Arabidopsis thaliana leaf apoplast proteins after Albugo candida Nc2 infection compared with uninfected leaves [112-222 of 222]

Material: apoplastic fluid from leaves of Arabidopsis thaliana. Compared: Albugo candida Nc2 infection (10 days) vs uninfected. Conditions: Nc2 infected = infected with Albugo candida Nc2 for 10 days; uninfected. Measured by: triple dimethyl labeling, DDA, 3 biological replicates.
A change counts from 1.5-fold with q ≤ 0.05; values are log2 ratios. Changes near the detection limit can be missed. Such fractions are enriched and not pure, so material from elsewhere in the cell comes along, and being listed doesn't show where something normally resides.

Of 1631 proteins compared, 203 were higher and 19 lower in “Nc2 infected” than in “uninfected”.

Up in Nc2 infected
Berberine bridge enzyme-like 10 (At1g30720) from Arabidopsis thaliana: +3.3, 3/3 agree, q=0.01; unnamed protein product (CCI39767.1) from Albugo candida: +3.3, 3/3 agree, q=0.01; unnamed protein product (CCI40249.1) from Albugo candida: +3.3, 3/3 agree, q=0.01; Peroxidase 62 (PER62) from Arabidopsis thaliana: +3.3, 3/3 agree, q=0.008; unnamed protein product (CCI40015.1) from Albugo candida: +3.2, 2/2 agree, q=0.05; unnamed protein product (CCI44519.1) from Albugo candida: +3.2, 3/3 agree, q=0.009; unnamed protein product (CCI48665.1) from Albugo candida: +3.2, 3/3 agree, q=0.01; unnamed protein product (CCI43040.1) from Albugo candida: +3.2, 3/3 agree, q=0.01; unnamed protein product (CCI39707.1) from Albugo candida: +3.2, 3/3 agree, q=0.01; unnamed protein product (CCI41043.1) from Albugo candida: +3.2, 3/3 agree, q=0.01; unnamed protein product (CCI42062.1) from Albugo candida: +3.2, 2/2 agree, q=0.04; unnamed protein product (CCI40136.1) from Albugo candida: +3.2, 3/3 agree, q=0.008; unnamed protein product (CCI47610.1) from Albugo candida: +3.2, 3/3 agree, q=0.008; unnamed protein product (CCI44491.1) from Albugo candida: +3.2, 3/3 agree, q=0.01; unnamed protein product (CCI41832.1) from Albugo candida: +3.1, 2/2 agree, q=0.03; unnamed protein product (CCI10815.1) from Albugo candida: +3.1, 3/3 agree, q=0.01; unnamed protein product (CCI40768.1) from Albugo candida: +3.1, 3/3 agree, q=0.01; unnamed protein product (CCI48813.1) from Albugo candida: +3.1, 3/3 agree, q=0.01; Polygalacturonase inhibitor 1 (PGIP1) from Arabidopsis thaliana: +3.1, 3/3 agree, q=0.009; unnamed protein product (CCI49555.1) from Albugo candida: +3.1, 2/2 agree, q=0.03; GDSL esterase/lipase At5g55050 (At5g55050) from Arabidopsis thaliana: +3.1, 2/2 agree, q=0.05; Peroxidase 67 (PER67) from Arabidopsis thaliana: +3.1, 2/2 agree, q=0.03; unnamed protein product (CCI50303.1) from Albugo candida: +3.0, 3/3 agree, q=0.01; Eukaryotic aspartyl protease family protein (T7O23.17) from Arabidopsis thaliana: +3.0, 3/3 agree, q=0.02; unnamed protein product (CCI40532.1) from Albugo candida: +3.0, 2/2 agree, q=0.03; unnamed protein product (CCI40057.1) from Albugo candida: +3.0, 3/3 agree, q=0.01; Berberine bridge enzyme-like 4 (FOX2) from Arabidopsis thaliana: +3.0, 3/3 agree, q=0.01; unnamed protein product (CCI44194.1) from Albugo candida: +3.0, 3/3 agree, q=0.01; unnamed protein product (CCI42077.1) from Albugo candida: +3.0, 3/3 agree, q=0.01.
Peroxidase 53 (PER53) from Arabidopsis thaliana: +2.9, 3/3 agree, q=0.01; unnamed protein product (CCI44207.1) from Albugo candida: +2.9, 3/3 agree, q=0.01; Beta-galactosidase 4 (BGAL4) from Arabidopsis thaliana: +2.9, 3/3 agree, q=0.01; unnamed protein product (CCI46078.1) from Albugo candida: +2.9, 2/2 agree, q=0.04; unnamed protein product (CCI42877.1) from Albugo candida: +2.9, 3/3 agree, q=0.02; unnamed protein product (CCI42015.1) from Albugo candida: +2.9, 3/3 agree, q=0.02; unnamed protein product (CCI47902.1) from Albugo candida: +2.9, 2/2 agree, q=0.03; unnamed protein product (CCI42518.1) from Albugo candida: +2.9, 3/3 agree, q=0.04; unnamed protein product (CCI48459.1) from Albugo candida: +2.9, 3/3 agree, q=0.01; Probable xyloglucan endotransglucosylase/hydrolase protein 18 (XTH18/XTH17) from Arabidopsis thaliana: +2.9, 3/3 agree, q=0.01; unnamed protein product (CCI48172.1) from Albugo candida: +2.9, 3/3 agree, q=0.01; unnamed protein product (CCI46955.1) from Albugo candida: +2.9, 3/3 agree, q=0.01; unnamed protein product (CCI43536.1) from Albugo candida: +2.8, 3/3 agree, q=0.01; unnamed protein product (CCI10212.1) from Albugo candida: +2.8, 2/2 agree, q=0.03; unnamed protein product (CCI42617.1) from Albugo candida: +2.8, 2/2 agree, q=0.03; unnamed protein product (CCI46006.1) from Albugo candida: +2.8, 2/2 agree, q=0.04; unnamed protein product (CCI48761.1) from Albugo candida: +2.8, 2/2 agree, q=0.05; Cysteine-rich receptor-like protein kinase 14 (CRK14) from Arabidopsis thaliana: +2.8, 2/2 agree, q=0.05; unnamed protein product (CCI10032.1) from Albugo candida: +2.8, 3/3 agree, q=0.02; unnamed protein product (CCI39899.1) from Albugo candida: +2.7, 2/2 agree, q=0.04; Peroxidase 4 (PER4) from Arabidopsis thaliana: +2.7, 3/3 agree, q=0.01; Beta-amylase 5 (BAM5) from Arabidopsis thaliana: +2.7, 3/3 agree, q=0.01; unnamed protein product (CCI42951.1) from Albugo candida: +2.7, 2/2 agree, q=0.04; Berberine bridge enzyme-like 11 (At1g30730) from Arabidopsis thaliana: +2.6, 3/3 agree, q=0.02; unnamed protein product (CCI45512.1) from Albugo candida: +2.6, 3/3 agree, q=0.03; unnamed protein product (CCI41887.1) from Albugo candida: +2.6, 2/2 agree, q=0.04; unnamed protein product (CCI45834.1) from Albugo candida: +2.6, 2/2 agree, q=0.04; Glutathione S-transferase F7 (GSTF7) from Arabidopsis thaliana: +2.6, 3/3 agree, q=0.01; unnamed protein product (CCI41986.1) from Albugo candida: +2.6, 3/3 agree, q=0.01.
Endochitinase At2g43620 (At2g43620) from Arabidopsis thaliana: +2.6, 3/3 agree, q=0.03; Kunitz trypsin inhibitor 4 (KTI4) from Arabidopsis thaliana: +2.6, 3/3 agree, q=0.02; Subtilisin-like protease SBT3.5 (SBT3.5) from Arabidopsis thaliana: +2.6, 3/3 agree, q=0.02; Berberine bridge enzyme-like 7 (FOX5) from Arabidopsis thaliana: +2.6, 3/3 agree, q=0.02; unnamed protein product (CCI43057.1) from Albugo candida: +2.6, 3/3 agree, q=0.02; unnamed protein product (CCI46961.1) from Albugo candida: +2.5, 3/3 agree, q=0.01; unnamed protein product (CCI10902.1) from Albugo candida: +2.5, 2/2 agree, q=0.04; Expansin-A1 (EXPA1) from Arabidopsis thaliana: +2.5, 3/3 agree, q=0.02; Probable pectinesterase/pectinesterase inhibitor 32 (PME32) from Arabidopsis thaliana: +2.5, 3/3 agree, q=0.04; unnamed protein product (CCI10363.1) from Albugo candida: +2.5, 3/3 agree, q=0.03; unnamed protein product (CCI42608.1) from Albugo candida: +2.5, 2/2 agree, q=0.04; unnamed protein product (CCI42366.1) from Albugo candida: +2.5, 3/3 agree, q=0.03; unnamed protein product (CCI10406.1) from Albugo candida: +2.5, 2/2 agree, q=0.04; unnamed protein product (CCI10986.1) from Albugo candida: +2.4, 3/3 agree, q=0.02; Berberine bridge enzyme-like 24 (At5g44380) from Arabidopsis thaliana: +2.4, 3/3 agree, q=0.03; L-ascorbate oxidase (At4g39830) from Arabidopsis thaliana: +2.4, 3/3 agree, q=0.04; Beta-fructofuranosidase, insoluble isoenzyme CWINV6 (CWINV6) from Arabidopsis thaliana: +2.4, 2/2 agree, q=0.05; Glucan endo-1,3-beta-D-glucosidase (At5g55180) from Arabidopsis thaliana: +2.4, 3/3 agree, q=0.02; unnamed protein product (CCI42487.1) from Albugo candida: +2.4, 3/3 agree, q=0.03; Glutaredoxin-C4 (GRXC4) from Arabidopsis thaliana: +2.3, 3/3 agree, q=0.03; Beta-glucosidase 15 (BGLU15) from Arabidopsis thaliana: +2.3, 3/3 agree, q=0.02; Pectin acetylesterase 11 (PAE11) from Arabidopsis thaliana: +2.3, 3/3 agree, q=0.02; Peroxidase 21 (PER21) from Arabidopsis thaliana: +2.3, 3/3 agree, q=0.03; Lectin-like protein At1g53080 (At1g53080) from Arabidopsis thaliana: +2.3, 3/3 agree, q=0.03; unnamed protein product (CCI44680.1) from Albugo candida: +2.3, 3/3 agree, q=0.02; TolB protein-like protein (T7B11.13) from Arabidopsis thaliana: +2.2, 3/3 agree, q=0.02; unnamed protein product (CCI47110.1) from Albugo candida: +2.2, 3/3 agree, q=0.02; unnamed protein product (CCI49130.1) from Albugo candida: +2.2, 3/3 agree, q=0.02; Uncharacterized GPI-anchored protein At5g19240 (At5g19240) from Arabidopsis thaliana: +2.2, 3/3 agree, q=0.02.
Glucan endo-1,3-beta-D-glucosidase (T22E16.90) from Arabidopsis thaliana: +2.2, 3/3 agree, q=0.02; NADPH-dependent aldo-keto reductase, chloroplastic (AKR4C9) from Arabidopsis thaliana: +2.2, 3/3 agree, q=0.02; unnamed protein product (CCI50269.1) from Albugo candida: +2.2, 3/3 agree, q=0.03; Pectin acetylesterase 7 (PAE7) from Arabidopsis thaliana: +2.2, 3/3 agree, q=0.03; Glutathione S-transferase F6 (GSTF6) from Arabidopsis thaliana: +2.1, 3/3 agree, q=0.02; Peroxidase 58 (PER58) from Arabidopsis thaliana: +2.1, 3/3 agree, q=0.04; unnamed protein product (CCI41651.1) from Albugo candida: +2.1, 3/3 agree, q=0.04; At2g15220/F15A23.4 (At2g15220) from Arabidopsis thaliana: +2.0, 3/3 agree, q=0.03; unnamed protein product (CCI44630.1) from Albugo candida: +2.0, 3/3 agree, q=0.04; Pathogenesis-related protein 5 (At1g75040) from Arabidopsis thaliana: +2.0, 3/3 agree, q=0.04; Alpha-amylase 1 (AMY1) from Arabidopsis thaliana: +1.9, 3/3 agree, q=0.05; unnamed protein product (CCI43261.1) from Albugo candida: +1.9, 3/3 agree, q=0.04; unnamed protein product (CCI49057.1) from Albugo candida: +1.9, 3/3 agree, q=0.03; Cytochrome c-2 (CYTC-2) from Arabidopsis thaliana: +1.8, 3/3 agree, q=0.03; Trehalase (TRE1) from Arabidopsis thaliana: +1.8, 3/3 agree, q=0.03; Peroxidase 34 (PER34) from Arabidopsis thaliana: +1.8, 3/3 agree, q=0.04; Xyloglucan endotransglucosylase/hydrolase protein 24 (XTH24) from Arabidopsis thaliana: +1.8, 3/3 agree, q=0.05; Pectin acetylesterase 8 (PAE8) from Arabidopsis thaliana: +1.7, 3/3 agree, q=0.05; Expansin-A10 (EXPA10) from Arabidopsis thaliana: +1.7, 3/3 agree, q=0.05; Serine carboxypeptidase-like 35 (SCPL35) from Arabidopsis thaliana: +1.7, 3/3 agree, q=0.05; Cytochrome b5 isoform E (CYTB5-E) from Arabidopsis thaliana: +1.6, 3/3 agree, q=0.04; NDR1/HIN1-like protein 3 (NHL3) from Arabidopsis thaliana: +1.6, 3/3 agree, q=0.04; Expansin-like A1 (EXLA1) from Arabidopsis thaliana: +1.6, 3/3 agree, q=0.05; Pectin lyase-like superfamily protein (F2A19.90) from Arabidopsis thaliana: +1.5, 3/3 agree, q=0.05.